**LOC_Os03g59610 Os03g0810800 protein in Oryza sativa**

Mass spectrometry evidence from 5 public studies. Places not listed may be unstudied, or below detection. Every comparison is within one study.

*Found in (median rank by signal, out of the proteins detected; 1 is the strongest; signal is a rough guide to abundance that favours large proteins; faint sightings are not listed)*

- shoot (Oryza sativa with Rhizoctonia solani): no. 1200 of 4300 (1 study)
- shoot: no. 1300 of 4300 (1 study)
- leaf (Oryza sativa with Magnaporthe oryzae): no. 1100 of 2300 (1 study)
- leaf: no. 1900 of 4500 (2 studies, 1300 to 2400)
- anther: no. 1300 of 2000 (1 study)
- cultured cells: no. 1300 of 1900 (1 study)

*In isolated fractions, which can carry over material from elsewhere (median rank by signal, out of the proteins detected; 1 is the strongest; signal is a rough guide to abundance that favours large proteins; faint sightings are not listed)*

- shoot, extracellular vesicles (Oryza sativa with Rhizoctonia solani): no. 790 of 3300 (1 study)
- shoot, extracellular vesicles: no. 980 of 3900 (1 study)